== Proteins in the upper glycerol-gradient fractions of Borrelia burgdorferi cell lysate ==

Cultured Lyme disease spirochetes (Borrelia burgdorferi strain B31-5A4) were lysed by cryogrinding in a mild detergent buffer, and the cleared lysate was separated by sedimentation through a 10–40% glycerol gradient. This Grad-seq-style approach sorts protein and RNA–protein complexes by size. Only the top ten of twenty fractions were analysed; these hold free proteins and smaller complexes such as those with small RNAs, tRNAs and RNA polymerase. The aim was to find candidate RNA-binding proteins and RNA chaperones.

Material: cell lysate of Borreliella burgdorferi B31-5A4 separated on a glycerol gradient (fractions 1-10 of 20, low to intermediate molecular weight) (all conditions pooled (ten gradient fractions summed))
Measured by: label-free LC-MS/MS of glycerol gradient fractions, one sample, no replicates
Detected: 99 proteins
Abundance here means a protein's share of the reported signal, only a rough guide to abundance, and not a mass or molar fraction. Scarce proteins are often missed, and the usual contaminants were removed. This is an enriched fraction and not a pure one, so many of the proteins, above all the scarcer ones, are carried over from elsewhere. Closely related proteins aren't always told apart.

groEL (Chaperonin GroEL) [P0C923]: 30%; ospA (Outer surface protein A) [P0CL66]: 20%; groES (Co-chaperonin GroES) [O51683]: 8.1%; fla (Flagellar filament 41 kDa core protein) [P11089]: 6.5%; dnaK (Chaperone protein DnaK) [P0C922]: 3.5%; eno (Enolase) [O51312]: 3.3%; gap (Glyceraldehyde-3-phosphate dehydrogenase) [P46795]: 2.9%; apeA (Probable M18 family aminopeptidase 1) [P0C925]: 2.6%; ptsH (Phosphocarrier protein HPr) [O51507]: 2.6%; BB_0570 (Chemotaxis response regulator) [O51517]: 2.1%; BB_A03 (Putative outer membrane protein BBA03) [Q44849]: 2.1%; rplL (Large ribosomal subunit protein bL12) [O51351]: 1.5%; frr (Ribosome-recycling factor) [O51147]: 1.5%; BB_0108 (Basic membrane protein) [O51135]: 1%; ospD (Outer surface protein D (OspD)) [H7C7Q2]: 0.78%; ospB (Outer surface protein B) [P17739]: 0.75%; rpoB (DNA-directed RNA polymerase subunit beta) [Q59191]: 0.64%; ssb (Single-stranded DNA-binding protein) [O51141]: 0.49%; trxA (Thioredoxin) [O51088]: 0.49%; pyk (Pyruvate kinase) [O51323]: 0.47%; BB_0367 (Putative phosphotransferase enzyme IIB component BB_0367) [O51340]: 0.4%; rpsJ (Small ribosomal subunit protein uS10) [P94266]: 0.37%; acpP (Acyl carrier protein) [O51647]: 0.37%; bpuR (Transcriptional/translational repressor BpuR) [O51076]: 0.36%; tuf (Elongation factor Tu) [P50062]: 0.33%; rpoC (DNA-directed RNA polymerase subunit beta') [O51349]: 0.31%; infA (Translation initiation factor IF-1) [O51191]: 0.3%.
lp6.6 (6.6 kDa lipoprotein (Lp6.6 protein)) [H7C7L8]: 0.29%; BB_K45 (Immunogenic protein P37) [O50846]: 0.28%; BB_0168 (DnaK suppressor, putative) [O51190]: 0.28%; metG (Methionine--tRNA ligase) [Q44951]: 0.27%; mreB (Cell shape-determining protein MreB) [O51657]: 0.26%; khpA (RNA-binding protein KhpA) [O51639]: 0.23%; rpsP (Small ribosomal subunit protein bS16) [O51638]: 0.23%; grpE (Protein GrpE) [P28609]: 0.21%; BB_A59 (Lipoprotein) [H7C7K6]: 0.21%; BB_0243 (Glycerol-3-phosphate dehydrogenase, anaerobic) [O51259]: 0.18%; rpoA (DNA-directed RNA polymerase subunit alpha) [O51455]: 0.17%; pnp (Polyribonucleotide nucleotidyltransferase) [O51745]: 0.16%; fliN (Flagellar motor switch protein FliN) [Q44903]: 0.16%; napA (Neutrophil activating protein A (NapA)) [O51633]: 0.16%; BB_K13 (SIMPL domain-containing protein) [O50817]: 0.15%; ftsH (ATP-dependent zinc metalloprotease FtsH) [O51729]: 0.14%; BB_0749 (Uncharacterized protein) [O51690]: 0.14%; gyrA (DNA gyrase subunit A) [O51396]: 0.13%; BB_0713 (zf-RING_7 domain-containing protein) [O51655]: 0.13%; chbA (Chitibiose transporter protein chbA) [O50981]: 0.13%; rpsQ (Small ribosomal subunit protein uS17) [O51440]: 0.13%; BB_0104 (Periplasmic serine protease DO) [O51131]: 0.11%; apeB (Probable M18 family aminopeptidase 2) [O51572]: 0.11%; BB_0238 (Uncharacterized protein) [O51254]: 0.095%; bosR (Borrelia oxidative stress regulator protein BosR) [O51592]: 0.086%; p22 (Outer surface 22 kDa lipoprotein) [P0CL67]: 0.076%; BB_0429 (DUF1893 domain-containing protein) [O51390]: 0.073%.
BB_H37 (Lipoprotein, putative) [O50692]: 0.071%; p66 (Integral outer membrane protein P66) [H7C7N8]: 0.069%; BB_0796 (Outer membrane protein) [O51736]: 0.059%; rpsM (Small ribosomal subunit protein uS13) [O51453]: 0.055%; rpoD (RNA polymerase sigma factor RpoD) [P52323]: 0.055%; glpK (Glycerol kinase) [O51257]: 0.052%; ebfC (Nucleoid-associated protein EbfC) [O51418]: 0.048%; rpsG (Small ribosomal subunit protein uS7) [O51347]: 0.047%; pgk (Phosphoglycerate kinase) [Q59181]: 0.045%; rpsB (Small ribosomal subunit protein uS2) [O51149]: 0.041%; spoVG (Putative septation protein SpoVG) [O51726]: 0.039%; rplY (Large ribosomal subunit protein bL25) [O51727]: 0.036%; fliG (Flagellar motor switch protein FliG) [P52610]: 0.033%; rpsF (Small ribosomal subunit protein bS6) [O51142]: 0.027%; fba (Fructose-bisphosphate aldolase) [O51401]: 0.025%; BB_0335 (OppF) [H7C7L2]: 0.024%; osm28 (Outer membrane porin OMS28) [O50963]: 0.023%; BB_K01 (Lipoprotein, putative) [O50805]: 0.023%; rpsZ (Small ribosomal subunit protein uS14) [O51444]: 0.019%; rpsR (Small ribosomal subunit protein bS18) [O51140]: 0.018%; clpP1 (ATP-dependent Clp protease proteolytic subunit 1) [O51556]: 0.016%; BB_0443 (Spoiiij-associtated protein) [O51399]: 0.014%; BB_0282 (Flagellar protein FlbD) [O51281]: 0.013%; rbsA (Sugar ABC transporter, ATP-binding protein) [O51620]: 0.011%; atpA (V-type ATP synthase alpha chain) [O51121]: 0.01%; rpsO (Small ribosomal subunit protein uS15) [O51744]: 0.01%; BB_0466 (ABC transporter, ATP-binding protein) [O51422]: 0.01%.
BB_D21 (Uncharacterized protein BBD21) [P70843]: 0.01%; BB_A69 (Putative surface protein) [O50958]: 0.0092%; rpsH (Small ribosomal subunit protein uS8) [O51445]: 0.0092%; rpsK (Small ribosomal subunit protein uS11) [O51454]: 0.0089%; rplF (Large ribosomal subunit protein uL6) [O51446]: 0.0064%; rpsI (Small ribosomal subunit protein uS9) [O51313]: 0.0052%; bgp (5-methylthioadenosine/S-adenosylhomocysteine nucleosidase) [O51534]: 0.0052%; BB_0146 (Glycine betaine, L-proline ABC transporter, ATP-binding protein) [O51171]: 0.005%; atpE (V-type ATP synthase subunit E) [O51123]: 0.005%; htpG (Chaperone protein HtpG) [P42555]: 0.005%; der (GTPase Der) [O51461]: 0.0041%; BB_0083 (Uncharacterized protein) [O51110]: 0.0033%; dnaJ (Chaperone protein DnaJ) [P28616]: 0.0032%; gpmA (2,3-bisphosphoglycerate-dependent phosphoglycerate mutase) [O51602]: 0.0032%; fusA (Elongation factor G 1) [O30913]: 0.0029%; rpsD (Small ribosomal subunit protein uS4) [O51560]: 0.0029%; BB_0176 (ATPase family associated with various cellular activities (AAA), putative) [O87927]: 0.0018%; ospC (Outer surface protein C) [Q07337]: 0.0012%.

The chaperonins GroEL and GroES, together with DnaK, rank near the top of the list alongside the abundant surface lipoprotein OspA and flagellin, as expected for a spirochete lysate. The percentages are each protein's share of the summed signal across the ten fractions, not absolute amounts, and the number of replicates is not known. Ribosomal proteins are sparse because intact ribosomes sediment into the deeper fractions that were not analysed, so this is not a complete whole-cell inventory. Known nucleic-acid-binding proteins such as SSB, BpuR, KhpA and ribosome-recycling factor appear, as do the uncharacterized candidates BB0749, BB0713 and BB0796.